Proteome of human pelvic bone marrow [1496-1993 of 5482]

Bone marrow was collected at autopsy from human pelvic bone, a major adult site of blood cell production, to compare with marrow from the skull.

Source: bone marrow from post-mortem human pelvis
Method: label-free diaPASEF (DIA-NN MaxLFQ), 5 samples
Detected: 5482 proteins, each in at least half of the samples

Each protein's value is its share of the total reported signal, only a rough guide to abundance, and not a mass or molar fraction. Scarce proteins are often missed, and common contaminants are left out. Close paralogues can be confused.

gene_name	protein	abundance (ppm)	found_in
PC	Pyruvate carboxylase, mitochondrial	110	5/5
DNAJC13	DnaJ homolog subfamily C member 13	110	5/5
SEC23IP	SEC23-interacting protein	110	5/5
SERPINA6	Corticosteroid-binding globulin	110	5/5
TRIM71	E3 ubiquitin-protein ligase TRIM71	110	5/5
SEC11C	Signal peptidase complex catalytic subunit SEC11C	110	5/5
LGALS9	Galectin-9	110	5/5
DNAJC8	DnaJ homolog subfamily C member 8	110	5/5
POLR2B	DNA-directed RNA polymerase II subunit RPB2	110	5/5
AIP	AH receptor-interacting protein	110	5/5
TXNRD1	Thioredoxin reductase 1, cytoplasmic	110	5/5
TMEM43	Transmembrane protein 43	110	5/5
AFG3L2	Mitochondrial inner membrane m-AAA protease component AFG3L2	110	5/5
VAMP8	Vesicle-associated membrane protein 8	110	5/5
OAS2	2'-5'-oligoadenylate synthase 2	110	5/5
SMARCA2/SMARCA4	SWI/SNF-related matrix-associated actin-dependent regulator of chromatin subfamily A member 2	110	5/5
SNRPD2	Small nuclear ribonucleoprotein Sm D2	110	5/5
CALCOCO1	Calcium-binding and coiled-coil domain-containing protein 1	110	5/5
NUP155	Nuclear pore complex protein Nup155	110	5/5
ACADS	Short-chain specific acyl-CoA dehydrogenase, mitochondrial	110	5/5
ARL8B	ADP-ribosylation factor-like protein 8B	110	5/5
FGD3	FYVE, RhoGEF and PH domain-containing protein 3	110	5/5
RAB32	Ras-related protein Rab-32	110	5/5
UBA6	Ubiquitin-like modifier-activating enzyme 6	110	5/5
LIPE	Hormone-sensitive lipase	110	5/5
RAB3D	Ras-related protein Rab-3D	110	5/5
AP1B1	AP-1 complex subunit beta-1	110	5/5
ARHGAP25	Rho GTPase-activating protein 25	110	5/5
ALG13	UDP-N-acetylglucosamine transferase subunit ALG13	110	5/5
SEC22B	Vesicle-trafficking protein SEC22b	110	5/5
SERPINB6	Serpin B6	110	5/5
FARSB	Phenylalanine--tRNA ligase beta subunit	110	5/5
SPC24	Kinetochore protein Spc24	110	5/5
GCDH	Glutaryl-CoA dehydrogenase, mitochondrial	110	5/5
PSMD3	26S proteasome non-ATPase regulatory subunit 3	110	5/5
NAA15	N-alpha-acetyltransferase 15, NatA auxiliary subunit	110	5/5
TMED4	Transmembrane emp24 domain-containing protein 4	110	5/5
PDLIM5	PDZ and LIM domain protein 5	110	5/5
VTI1A	Vesicle transport through interaction with t-SNAREs homolog 1A	110	5/5
KIF4A	Chromosome-associated kinesin KIF4A	110	5/5
RMC1	Regulator of MON1-CCZ1 complex	110	5/5
COX6C	Cytochrome c oxidase subunit 6C	110	5/5
TPT1	Translationally-controlled tumor protein	110	5/5
BAG6	Large proline-rich protein BAG6	110	5/5
ANAPC16	Anaphase-promoting complex subunit 16	110	3/5
IGLC3	Immunoglobulin lambda constant 3	110	5/5
PURA	Transcriptional activator protein Pur-alpha	110	5/5
ABCB10	ATP-binding cassette sub-family B member 10, mitochondrial	110	5/5
ATP6V1C1	V-type proton ATPase subunit C 1	110	5/5
TBCA	Tubulin-specific chaperone A	110	5/5
HSPG2	Basement membrane-specific heparan sulfate proteoglycan core protein	110	5/5
CD38	ADP-ribosyl cyclase/cyclic ADP-ribose hydrolase 1	110	5/5
FAHD1	Oxaloacetate tautomerase FAHD1, mitochondrial	110	5/5
PTCD3	Small ribosomal subunit protein mS39	110	5/5
PARN	Poly(A)-specific ribonuclease PARN	110	5/5
OLR1	Oxidized low-density lipoprotein receptor 1	110	5/5
STRBP	Spermatid perinuclear RNA-binding protein	110	5/5
MAT2A	S-adenosylmethionine synthase isoform type-2	110	5/5
ZFC3H1	Zinc finger C3H1 domain-containing protein	110	5/5
TNC	Tenascin	110	5/5
DCTPP1	dCTP pyrophosphatase 1	110	5/5
ANO10	Anoctamin-10	110	5/5
UFD1	Ubiquitin recognition factor in ER-associated degradation protein 1	110	5/5
ARHGAP35	Rho GTPase-activating protein 35	110	5/5
BCLAF1	Bcl-2-associated transcription factor 1	110	5/5
PPP2R5C/PPP2R5D	Serine/threonine-protein phosphatase 2A 56 kDa regulatory subunit gamma isoform	110	5/5
SQSTM1	Sequestosome-1	110	5/5
VWF	von Willebrand factor	110	5/5
ADAR	Double-stranded RNA-specific adenosine deaminase	110	5/5
LPXN	Leupaxin	110	3/5
PARP1	Poly [ADP-ribose] polymerase 1	110	5/5
NRDC	Nardilysin	110	5/5
CASP6	Caspase-6	110	5/5
NDUFB4	NADH dehydrogenase [ubiquinone] 1 beta subcomplex subunit 4	110	5/5
PPOX	Protoporphyrinogen oxidase	110	5/5
COL15A1	Collagen alpha-1(XV) chain	110	5/5
RPS6KA1	Ribosomal protein S6 kinase alpha-1	110	5/5
PPP6C	Serine/threonine-protein phosphatase 6 catalytic subunit	110	5/5
EVL	Ena/VASP-like protein	110	5/5
AMBP	Protein AMBP	110	5/5
DCTN3	Dynactin subunit 3	110	5/5
CYP4F8/CYP4F3	Cytochrome P450 4F8	110	5/5
PITRM1	Presequence protease, mitochondrial	110	5/5
SAFB2	Scaffold attachment factor B2	110	5/5
SMC2	Structural maintenance of chromosomes protein 2	110	5/5
NPEPPS	Puromycin-sensitive aminopeptidase	110	5/5
CASP3	Caspase-3	110	5/5
MVP	Major vault protein	110	5/5
LSM6	U6 snRNA-associated Sm-like protein LSm6	110	5/5
IGKV2-28/IGKV2D-29/IGKV2-40/…	Immunoglobulin kappa variable 2-28	110	5/5
PTRHD1	Putative peptidyl-tRNA hydrolase PTRHD1	110	5/5
PTPN11	Tyrosine-protein phosphatase non-receptor type 11	110	5/5
PPP1R7	Protein phosphatase 1 regulatory subunit 7	110	5/5
PI4KA	Phosphatidylinositol 4-kinase alpha	110	5/5
TACC1	Transforming acidic coiled-coil-containing protein 1	110	5/5
GOLM1	Golgi membrane protein 1	110	5/5
RNASET2	Ribonuclease T2	110	5/5
RPAP2	Putative RNA polymerase II subunit B1 CTD phosphatase RPAP2	110	5/5
NNMT	Nicotinamide N-methyltransferase	110	5/5
LASP1	LIM and SH3 domain protein 1	110	5/5
TCERG1	Transcription elongation regulator 1	110	5/5
PFDN6	Prefoldin subunit 6	110	5/5
GMPPA	Mannose-1-phosphate guanylyltransferase regulatory subunit alpha	110	5/5
AP1G1	AP-1 complex subunit gamma-1	110	5/5
MYL3	Myosin light chain 3	110	5/5
COX6B1	Cytochrome c oxidase subunit 6B1	110	5/5
MRPL9	Large ribosomal subunit protein bL9m	110	5/5
DAD1	Dolichyl-diphosphooligosaccharide--protein glycosyltransferase subunit DAD1	110	5/5
ATP5F1E/ATP5F1EP2	ATP synthase F(1) complex subunit epsilon, mitochondrial	110	5/5
PHKA1	Phosphorylase b kinase regulatory subunit alpha, skeletal muscle isoform	110	5/5
GPS1	COP9 signalosome complex subunit 1	110	5/5
ACSF3	Malonate--CoA ligase ACSF3, mitochondrial	110	5/5
KCTD12	BTB/POZ domain-containing protein KCTD12	110	5/5
IGFBP5	Insulin-like growth factor-binding protein 5	110	5/5
PFAS	Phosphoribosylformylglycinamidine synthase	110	5/5
VPS26A	Vacuolar protein sorting-associated protein 26A	110	5/5
ATP5F1D	ATP synthase F(1) complex subunit delta, mitochondrial	110	5/5
PDE2A	cGMP-dependent 3',5'-cyclic phosphodiesterase	110	4/5
LHPP	Phospholysine phosphohistidine inorganic pyrophosphate phosphatase	110	5/5
SF3A2	Splicing factor 3A subunit 2	110	5/5
VAPA	Vesicle-associated membrane protein-associated protein A	110	5/5
NENF	Neudesin	110	4/5
PIGT	GPI-anchor transamidase component PIGT	110	5/5
APEX1	DNA repair nuclease/redox regulator APEX1	110	5/5
MRE11	Double-strand break repair protein MRE11	110	5/5
RAD50	DNA repair protein RAD50	110	5/5
PTPN7	Tyrosine-protein phosphatase non-receptor type 7	110	5/5
CXorf38	Uncharacterized protein CXorf38	110	5/5
ABCF1	ATP-binding cassette sub-family F member 1	110	5/5
MAPK14	Mitogen-activated protein kinase 14	110	5/5
KIF15	Kinesin-like protein KIF15	100	5/5
DNPEP	Aspartyl aminopeptidase	100	5/5
STT3B	Dolichyl-diphosphooligosaccharide--protein glycosyltransferase subunit STT3B	100	5/5
EIF4G2	Eukaryotic translation initiation factor 4 gamma 2	100	5/5
USP5	Ubiquitin carboxyl-terminal hydrolase 5	100	5/5
DPYD	Dihydropyrimidine dehydrogenase [NADP(+)]	100	5/5
IGBP1	Immunoglobulin-binding protein 1	100	5/5
HNRNPUL1	Heterogeneous nuclear ribonucleoprotein U-like protein 1	100	5/5
RANBP2	E3 SUMO-protein ligase RanBP2	100	5/5
SLC25A20	Mitochondrial carnitine/acylcarnitine carrier protein	100	5/5
PYGM	Glycogen phosphorylase, muscle form	100	5/5
MAP3K3	Mitogen-activated protein kinase kinase kinase 3	100	5/5
RASA4B/RASA4	Ras GTPase-activating protein 4B	100	5/5
WDR87	WD repeat-containing protein 87	100	5/5
NARS1	Asparagine--tRNA ligase, cytoplasmic	100	5/5
MCU	Calcium uniporter protein, mitochondrial	100	5/5
GPD2	Glycerol-3-phosphate dehydrogenase, mitochondrial	100	5/5
TANGO2	Transport and Golgi organization protein 2 homolog	100	5/5
GTF2I	General transcription factor II-I	100	5/5
CFD	Complement factor D	100	5/5
IWS1	Protein IWS1 homolog	100	5/5
FKBP3	Peptidyl-prolyl cis-trans isomerase FKBP3	100	5/5
KBTBD4	Kelch repeat and BTB domain-containing protein 4	100	5/5
RPS28	Small ribosomal subunit protein eS28	100	5/5
PRMT5	Protein arginine N-methyltransferase 5	100	5/5
MYO5B	Unconventional myosin-Vb	100	5/5
CEP290	Centrosomal protein of 290 kDa	100	4/5
SMARCD2	SWI/SNF-related matrix-associated actin-dependent regulator of chromatin subfamily D member 2	100	5/5
SASH3	SAM and SH3 domain-containing protein 3	100	5/5
BRD4	Bromodomain-containing protein 4	100	5/5
NT5C	5'(3')-deoxyribonucleotidase, cytosolic type	100	5/5
CNP	2',3'-cyclic-nucleotide 3'-phosphodiesterase	100	5/5
DYNLL1	Dynein light chain 1, cytoplasmic	100	5/5
UQCRB	Cytochrome b-c1 complex subunit 7	100	5/5
ITIH4	Inter-alpha-trypsin inhibitor heavy chain H4	100	5/5
MYL6B	Myosin light chain 6B	100	5/5
RAB44	Ras-related protein Rab-44	100	5/5
FARSA	Phenylalanine--tRNA ligase alpha subunit	100	5/5
DNPH1	5-hydroxymethyl-dUMP N-hydrolase	100	5/5
RBM22	Pre-mRNA-splicing factor RBM22	100	5/5
PRKCD	Protein kinase C delta type	100	5/5
HMGN4	High mobility group nucleosome-binding domain-containing protein 4	100	5/5
HIBADH	3-hydroxyisobutyrate dehydrogenase, mitochondrial	100	5/5
DNAAF5	Dynein axonemal assembly factor 5	100	5/5
IGF2R	Cation-independent mannose-6-phosphate receptor	100	5/5
EXOC2	Exocyst complex component 2	100	5/5
FABP3	Fatty acid-binding protein, heart	100	5/5
OXA1L	Mitochondrial inner membrane protein OXA1L	100	5/5
DST	Dystonin	100	5/5
HERC2	E3 ubiquitin-protein ligase HERC2	100	5/5
GNPDA1	Glucosamine-6-phosphate deaminase 1	100	5/5
FYB1	FYN-binding protein 1	100	5/5
PAAF1	Proteasomal ATPase-associated factor 1	100	5/5
CAND1	Cullin-associated NEDD8-dissociated protein 1	100	5/5
EPN1	Epsin-1	100	5/5
AARS1	Alanine--tRNA ligase, cytoplasmic	100	5/5
SNX6	Sorting nexin-6	100	5/5
AHCTF1	Protein ELYS	100	5/5
LUM	Lumican	100	5/5
CNOT1	CCR4-NOT transcription complex subunit 1	100	5/5
LRRC47	Leucine-rich repeat-containing protein 47	100	5/5
SRPK1	SRSF protein kinase 1	100	5/5
UBA7	Ubiquitin-like modifier-activating enzyme 7	100	5/5
PITHD1	PITH domain-containing protein 1	100	5/5
ACO1	Cytoplasmic aconitate hydratase	100	5/5
MACF1	Microtubule-actin cross-linking factor 1, isoforms 1/2/3/4/5	100	5/5
IPO5	Importin-5	100	5/5
DDX46	Probable ATP-dependent RNA helicase DDX46	100	5/5
CERT1	Ceramide transfer protein	100	5/5
IDH3A	Isocitrate dehydrogenase [NAD] subunit alpha, mitochondrial	100	5/5
MFN2	Mitofusin-2	100	5/5
AFG2A	ATPase family gene 2 protein homolog A	100	5/5
ATP5MF	ATP synthase F(0) complex subunit f, mitochondrial	100	5/5
COL18A1	Collagen alpha-1(XVIII) chain	100	5/5
MAU2	MAU2 chromatid cohesion factor homolog	100	5/5
GNAI2	Guanine nucleotide-binding protein G(i) subunit alpha-2	100	5/5
LYPLA2	Acyl-protein thioesterase 2	100	5/5
CHRAC1	Chromatin accessibility complex protein 1	100	5/5
SIRPA	Tyrosine-protein phosphatase non-receptor type substrate 1	100	5/5
CTSA	Lysosomal protective protein	100	5/5
TPMT	Thiopurine S-methyltransferase	100	5/5
PDS5A	Sister chromatid cohesion protein PDS5 homolog A	99	5/5
IL18	Interleukin-18	99	5/5
IPO9	Importin-9	99	5/5
GCLC	Glutamate--cysteine ligase catalytic subunit	99	5/5
NAXE	NAD(P)H-hydrate epimerase	99	5/5
CWF19L1	CWF19-like protein 1	99	5/5
MYH10	Myosin-10	99	5/5
OTULIN	Ubiquitin thioesterase otulin	99	5/5
ATP6V1B2	V-type proton ATPase subunit B, brain isoform	99	5/5
FAM120A	Constitutive coactivator of PPAR-gamma-like protein 1	99	5/5
SRRM1	Serine/arginine repetitive matrix protein 1	99	5/5
ATP6V1H	V-type proton ATPase subunit H	99	5/5
LRMDA	Leucine-rich melanocyte differentiation-associated protein	99	5/5
ECI1	Enoyl-CoA delta isomerase 1, mitochondrial	99	5/5
RBM33	RNA-binding protein 33	99	5/5
DNAJA2	DnaJ homolog subfamily A member 2	99	5/5
CDK6	Cyclin-dependent kinase 6	98	5/5
KEL	Kell blood group glycoprotein	98	5/5
MMRN1	Multimerin-1	98	5/5
RBM17	Splicing factor 45	98	5/5
GPX1	Glutathione peroxidase 1	98	5/5
PTPRCAP	Protein tyrosine phosphatase receptor type C-associated protein	98	5/5
PSMD13	26S proteasome non-ATPase regulatory subunit 13	98	5/5
CCDC180	Coiled-coil domain-containing protein 180	98	5/5
HBZ	Hemoglobin subunit zeta	98	5/5
GP5	Platelet glycoprotein V	98	5/5
GTF2A2	Transcription initiation factor IIA subunit 2	98	5/5
TENT5C	Terminal nucleotidyltransferase 5C	98	5/5
MPIG6B	Megakaryocyte and platelet inhibitory receptor G6b	98	5/5
RABL6	Rab-like protein 6	98	5/5
CLEC11A	C-type lectin domain family 11 member A	98	5/5
DHFR	Dihydrofolate reductase	98	5/5
NUP98	Nuclear pore complex protein Nup98-Nup96	98	5/5
PBRM1	Protein polybromo-1	98	5/5
CDCA2	Cell division cycle-associated protein 2	97	5/5
GLRX	Glutaredoxin-1	97	5/5
MCEMP1	Mast cell-expressed membrane protein 1	97	5/5
VAMP5	Vesicle-associated membrane protein 5	97	5/5
PTPRJ	Receptor-type tyrosine-protein phosphatase eta	97	5/5
KNTC1	Kinetochore-associated protein 1	97	5/5
CRYL1	Lambda-crystallin homolog	97	5/5
MARS1	Methionine--tRNA ligase, cytoplasmic	97	5/5
TM9SF3	Transmembrane 9 superfamily member 3	97	5/5
RDX	Radixin	97	5/5
SURF4	Surfeit locus protein 4	97	5/5
LYN	Tyrosine-protein kinase Lyn	97	5/5
KBTBD11	Kelch repeat and BTB domain-containing protein 11	97	5/5
PNPT1	Polyribonucleotide nucleotidyltransferase 1, mitochondrial	96	5/5
PSMD12	26S proteasome non-ATPase regulatory subunit 12	96	5/5
MRPL47	Large ribosomal subunit protein uL29m	96	5/5
STK10	Serine/threonine-protein kinase 10	96	5/5
ETF1	Eukaryotic peptide chain release factor subunit 1	96	5/5
FMNL1	Formin-like protein 1	96	5/5
CISD2	CDGSH iron-sulfur domain-containing protein 2	96	5/5
DUSP3	Dual specificity protein phosphatase 3	96	5/5
IL16	Pro-interleukin-16	96	5/5
FH	Fumarate hydratase, mitochondrial	96	5/5
HDDC2	5'-deoxynucleotidase HDDC2	96	5/5
ERMAP	Erythroid membrane-associated protein	96	5/5
CAVIN2	Caveolae-associated protein 2	96	5/5
RAC1	Ras-related C3 botulinum toxin substrate 1	96	5/5
TEX10	Testis-expressed protein 10	96	5/5
RFC4	Replication factor C subunit 4	96	5/5
HSPH1	Heat shock protein 105 kDa	96	5/5
ARF4	ADP-ribosylation factor 4	96	5/5
LCK	Tyrosine-protein kinase Lck	96	5/5
AGL	Glycogen debranching enzyme	96	5/5
RNF40	E3 ubiquitin-protein ligase BRE1B	96	5/5
OGN	Mimecan	96	4/5
BANF1	Barrier-to-autointegration factor	96	5/5
GPX7	Glutathione peroxidase 7	96	5/5
PRPF4	U4/U6 small nuclear ribonucleoprotein Prp4	95	5/5
TMEM63A	Mechanosensitive cation channel TMEM63A	95	5/5
SCAMP2	Secretory carrier-associated membrane protein 2	95	5/5
ADGRG3	Adhesion G protein-coupled receptor G3	95	5/5
PPP6R1	Serine/threonine-protein phosphatase 6 regulatory subunit 1	95	5/5
PRPF6	Pre-mRNA-processing factor 6	95	5/5
ST13P5	Putative protein FAM10A5	95	5/5
VNN2	Pantetheine hydrolase VNN2	95	5/5
TARS3/TARS1	Threonine--tRNA ligase 2, cytoplasmic	95	5/5
SKIC8	Superkiller complex protein 8	95	5/5
DNAJA4	DnaJ homolog subfamily A member 4	95	5/5
VSIR	V-type immunoglobulin domain-containing suppressor of T-cell activation	95	5/5
HIP1	Huntingtin-interacting protein 1	95	5/5
NDUFA7	NADH dehydrogenase [ubiquinone] 1 alpha subcomplex subunit 7	95	5/5
EIF5	Eukaryotic translation initiation factor 5	95	5/5
IARS2	Isoleucine--tRNA ligase, mitochondrial	95	5/5
TRAPPC4	Trafficking protein particle complex subunit 4	95	5/5
RPRD1B	Regulation of nuclear pre-mRNA domain-containing protein 1B	95	5/5
TPD52L2	Tumor protein D54	95	5/5
POLA2	DNA polymerase alpha subunit B	95	5/5
CLEC4G	C-type lectin domain family 4 member G	95	5/5
MSH6	DNA mismatch repair protein Msh6	95	5/5
BAZ1B	Tyrosine-protein kinase BAZ1B	95	5/5
CCDC25	Coiled-coil domain-containing protein 25	95	5/5
LIG1	DNA ligase 1	95	5/5
IGHV6-1	Immunoglobulin heavy variable 6-1	95	5/5
PTK2B	Protein-tyrosine kinase 2-beta	95	5/5
SNAPIN	SNARE-associated protein Snapin	94	5/5
LARS1	Leucine--tRNA ligase, cytoplasmic	94	5/5
STRN	Striatin	94	5/5
CLIC2	Chloride intracellular channel protein 2	94	5/5
TGFBRAP1	Transforming growth factor-beta receptor-associated protein 1	94	5/5
NSUN2	RNA cytosine C(5)-methyltransferase NSUN2	94	5/5
NPC2	NPC intracellular cholesterol transporter 2	94	5/5
VPS33A	Vacuolar protein sorting-associated protein 33A	94	5/5
TMTC3	Protein O-mannosyl-transferase TMTC3	94	5/5
HNRNPLL	Heterogeneous nuclear ribonucleoprotein L-like	94	5/5
PNN	Pinin	94	5/5
PPP1CA	Serine/threonine-protein phosphatase PP1-alpha catalytic subunit	94	5/5
EDEM3	ER degradation-enhancing alpha-mannosidase-like protein 3	94	5/5
NEURL4	Neuralized-like protein 4	94	5/5
EFHD2	EF-hand domain-containing protein D2	94	5/5
PITPNA	Phosphatidylinositol transfer protein alpha isoform	94	5/5
CMBL	Carboxymethylenebutenolidase homolog	94	5/5
ERP29	Endoplasmic reticulum resident protein 29	94	5/5
CTNND1	Catenin delta-1	94	5/5
FES	Tyrosine-protein kinase Fes/Fps	94	5/5
ALG1	Chitobiosyldiphosphodolichol beta-mannosyltransferase	94	5/5
PSIP1	PC4 and SFRS1-interacting protein	94	5/5
MICAL1	[F-actin]-monooxygenase MICAL1	93	5/5
TFAM	Transcription factor A, mitochondrial	93	5/5
PPIP5K2	Inositol hexakisphosphate and diphosphoinositol-pentakisphosphate kinase 2	93	5/5
APOM	Apolipoprotein M	93	5/5
U2AF1	Splicing factor U2AF 35 kDa subunit	93	5/5
TKFC	Triokinase/FMN cyclase	93	5/5
FAM186A	Protein FAM186A	93	5/5
BRD8	Bromodomain-containing protein 8	93	3/5
RFC5	Replication factor C subunit 5	93	5/5
ZC3HAV1	Zinc finger CCCH-type antiviral protein 1	93	5/5
ADSL	Adenylosuccinate lyase	93	5/5
MCCC2	Methylcrotonoyl-CoA carboxylase beta chain, mitochondrial	93	5/5
IMP4	U3 small nucleolar ribonucleoprotein protein IMP4	93	5/5
NUDT19	Acyl-coenzyme A diphosphatase NUDT19	93	5/5
FBXL20	F-box/LRR-repeat protein 20	93	5/5
FRMD4B	FERM domain-containing protein 4B	93	5/5
ARAP1	Arf-GAP with Rho-GAP domain, ANK repeat and PH domain-containing protein 1	93	5/5
CDC37	Hsp90 co-chaperone Cdc37	93	5/5
SPN	Leukosialin	93	5/5
RNF213	E3 ubiquitin-protein ligase RNF213	93	5/5
CFB	Complement factor B	93	5/5
PPAT	Amidophosphoribosyltransferase	93	5/5
SNX17	Sorting nexin-17	93	5/5
EMC1	ER membrane protein complex subunit 1	92	5/5
TRIM58	E3 ubiquitin-protein ligase TRIM58	92	5/5
DNAJC9	DnaJ homolog subfamily C member 9	92	5/5
DDAH1	N(G),N(G)-dimethylarginine dimethylaminohydrolase 1	92	4/5
DHX36	ATP-dependent DNA/RNA helicase DHX36	92	5/5
ATP2B4	Plasma membrane calcium-transporting ATPase 4	92	5/5
PIK3CD	Phosphatidylinositol 4,5-bisphosphate 3-kinase catalytic subunit delta isoform	92	5/5
RPA1	Replication protein A 70 kDa DNA-binding subunit	92	5/5
ATG7	Ubiquitin-like modifier-activating enzyme ATG7	92	5/5
WAS	Actin nucleation-promoting factor WAS	92	5/5
MRPL46	Large ribosomal subunit protein mL46	92	5/5
CYRIB	CYFIP-related Rac1 interactor B	92	5/5
F7	Coagulation factor VII	92	4/5
GLOD4	Glyoxalase domain-containing protein 4	92	5/5
SH3BP1	SH3 domain-binding protein 1	91	5/5
TAOK3	Serine/threonine-protein kinase TAO3	91	5/5
RHEB	GTP-binding protein Rheb	91	5/5
LTN1	E3 ubiquitin-protein ligase listerin	91	5/5
RABIF	Guanine nucleotide exchange factor MSS4	91	5/5
EEF1B2	Elongation factor 1-beta	91	5/5
SERPINB9	Serpin B9	91	5/5
MBNL1	Muscleblind-like protein 1	91	5/5
NQO1	NAD(P)H dehydrogenase [quinone] 1	91	5/5
AP3D1	AP-3 complex subunit delta-1	91	5/5
VPS45	Vacuolar protein sorting-associated protein 45	91	5/5
CSNK1A1	Casein kinase I isoform alpha	91	5/5
EIF3J	Eukaryotic translation initiation factor 3 subunit J	91	5/5
VPS33B	Vacuolar protein sorting-associated protein 33B	91	5/5
CLU	Clusterin	91	5/5
KIF22	Kinesin-like protein KIF22	91	5/5
MAX	Protein max	91	5/5
VPS16	Vacuolar protein sorting-associated protein 16 homolog	91	5/5
MAPK3	Mitogen-activated protein kinase 3	91	5/5
DOK3	Docking protein 3	91	5/5
UMPS	Uridine 5'-monophosphate synthase	91	5/5
SLFN13/SLFN11	Schlafen family member 13	91	5/5
CTNNB1	Catenin beta-1	91	5/5
ARCN1	Coatomer subunit delta	91	5/5
STK17B	Serine/threonine-protein kinase 17B	91	5/5
TUBB4A	Tubulin beta-4A chain	91	5/5
L2HGDH	L-2-hydroxyglutarate dehydrogenase, mitochondrial	91	5/5
RBBP7	Histone-binding protein RBBP7	91	5/5
FUT8	Alpha-(1,6)-fucosyltransferase	91	5/5
NOP58	Nucleolar protein 58	90	5/5
IAH1	Isoamyl acetate-hydrolyzing esterase 1 homolog	90	5/5
UBE2S	Ubiquitin-conjugating enzyme E2 S	90	5/5
EIF4G1	Eukaryotic translation initiation factor 4 gamma 1	90	5/5
ACAP1	Arf-GAP with coiled-coil, ANK repeat and PH domain-containing protein 1	90	5/5
FHOD1	FH1/FH2 domain-containing protein 1	90	5/5
STK11IP	Serine/threonine-protein kinase 11-interacting protein	90	5/5
GRK3	G protein-coupled receptor kinase 3	90	4/5
CLCN7	H(+)/Cl(-) exchange transporter 7	90	5/5
EFR3A	Protein EFR3 homolog A	90	5/5
MYO9B	Unconventional myosin-IXb	90	5/5
TRIM69	E3 ubiquitin-protein ligase TRIM69	90	4/5
LGALS3BP	Galectin-3-binding protein	90	5/5
DOCK5	Dedicator of cytokinesis protein 5	90	5/5
PDHB	Pyruvate dehydrogenase E1 component subunit beta, mitochondrial	90	5/5
NDUFA12	NADH dehydrogenase [ubiquinone] 1 alpha subcomplex subunit 12	90	5/5
SORL1	Sortilin-related receptor	89	5/5
TMEM201	Transmembrane protein 201	89	5/5
HK2	Hexokinase-2	89	5/5
STIM1	Stromal interaction molecule 1	89	5/5
CASP8	Caspase-8	89	4/5
INO80	Chromatin-remodeling ATPase INO80	89	5/5
GALNT7	N-acetylgalactosaminyltransferase 7	89	5/5
APAF1	Apoptotic protease-activating factor 1	89	5/5
SF3A3	Splicing factor 3A subunit 3	89	5/5
STOML2	Stomatin-like protein 2, mitochondrial	89	5/5
ATP2A2	Sarcoplasmic/endoplasmic reticulum calcium ATPase 2	89	5/5
DAGLB	Diacylglycerol lipase-beta	89	5/5
ARHGAP9	Rho GTPase-activating protein 9	89	5/5
ADPGK	ADP-dependent glucokinase	89	5/5
SUMF2	Inactive C-alpha-formylglycine-generating enzyme 2	89	5/5
LMF2	Lipase maturation factor 2	89	5/5
VPS18	Vacuolar protein sorting-associated protein 18 homolog	89	5/5
MSLN	Mesothelin	89	5/5
ALDH3A2	Aldehyde dehydrogenase family 3 member A2	89	5/5
MEFV	Pyrin	89	5/5
HARS2	Histidine--tRNA ligase, mitochondrial	89	5/5
LAS1L	Ribosomal biogenesis protein LAS1L	89	5/5
GIMAP1	GTPase IMAP family member 1	89	5/5
ACTN3	Alpha-actinin-3	89	5/5
DDX50	ATP-dependent RNA helicase DDX50	89	5/5
NCF2	Neutrophil cytosol factor 2	89	5/5
OPA1	Dynamin-like GTPase OPA1, mitochondrial	89	5/5
NAA50	N-alpha-acetyltransferase 50	89	5/5
GLS	Glutaminase kidney isoform, mitochondrial	88	5/5
MEST	Mesoderm-specific transcript homolog protein	88	5/5
TRAM1	Translocating chain-associated membrane protein 1	88	5/5
MINPP1	Multiple inositol polyphosphate phosphatase 1	88	5/5
LILRB5	Leukocyte immunoglobulin-like receptor subfamily B member 5	88	5/5
SAP18	Histone deacetylase complex subunit SAP18	88	5/5
PLEK	Pleckstrin	88	5/5
PDAP1	28 kDa heat- and acid-stable phosphoprotein	88	5/5
RBM15	RNA-binding protein 15	88	5/5
NUP88	Nuclear pore complex protein Nup88	88	5/5
TWF1	Twinfilin-1	88	5/5
GIT2	ARF GTPase-activating protein GIT2	88	5/5
MMS19	MMS19 nucleotide excision repair protein homolog	88	5/5
SDHB	Succinate dehydrogenase [ubiquinone] iron-sulfur subunit, mitochondrial	88	5/5
CUL4A	Cullin-4A	88	5/5
MYBBP1A	Myb-binding protein 1A	88	5/5
TST	Thiosulfate sulfurtransferase	88	5/5
TIAL1	Nucleolysin TIAR	88	5/5
SRA1	Steroid receptor RNA activator 1	88	5/5
TCOF1	Treacle protein	88	5/5
CPNE2	Copine-2	88	5/5
SLC27A2	Long-chain fatty acid transport protein 2	88	5/5
RRP12	RRP12-like protein	88	5/5
LPCAT2	Lysophosphatidylcholine acyltransferase 2	88	5/5
DYNLRB1	Dynein light chain roadblock-type 1	88	5/5
TRAPPC5	Trafficking protein particle complex subunit 5	88	5/5
SURF1	Surfeit locus protein 1	87	5/5
NUDCD1	NudC domain-containing protein 1	87	5/5
WDR82	WD repeat-containing protein 82	87	5/5
AP1S2	AP-1 complex subunit sigma-2	87	4/5
EPB41L3	Band 4.1-like protein 3	87	5/5
RAD21	Double-strand-break repair protein rad21 homolog	87	5/5
POLR2A	DNA-directed RNA polymerase II subunit RPB1	87	5/5
ADAM10	Disintegrin and metalloproteinase domain-containing protein 10	87	5/5
POLA1	DNA polymerase alpha catalytic subunit	87	5/5
ALDH16A1	Aldehyde dehydrogenase family 16 member A1	87	5/5
ANKFY1	Rabankyrin-5	87	5/5
ABCF2	ATP-binding cassette sub-family F member 2	87	5/5
MIA2	Melanoma inhibitory activity protein 2	87	5/5
MAPRE1	Microtubule-associated protein RP/EB family member 1	87	5/5
GBA1	Lysosomal acid glucosylceramidase	87	5/5
QSOX1	Sulfhydryl oxidase 1	87	5/5
PLIN4	Perilipin-4	87	5/5
COG7	Conserved oligomeric Golgi complex subunit 7	87	5/5
SMARCC2	SWI/SNF complex subunit SMARCC2	87	5/5
PLS3	Plastin-3	87	5/5
UFL1	E3 UFM1-protein ligase 1	87	5/5
CTBS	Di-N-acetylchitobiase	87	5/5
ME1	NADP-dependent malic enzyme	87	5/5
PMPCA	Mitochondrial-processing peptidase subunit alpha	87	5/5
CCT6B	T-complex protein 1 subunit zeta-2	87	5/5
NAT10	RNA cytidine acetyltransferase	87	5/5
MAP3K5	Mitogen-activated protein kinase kinase kinase 5	87	5/5
RBMX/RBMXL1	RNA-binding motif protein, X chromosome	87	5/5
ACSS1	Acetyl-coenzyme A synthetase 2-like, mitochondrial	86	5/5
ACTN2	Alpha-actinin-2	86	5/5
COMMD2	COMM domain-containing protein 2	86	5/5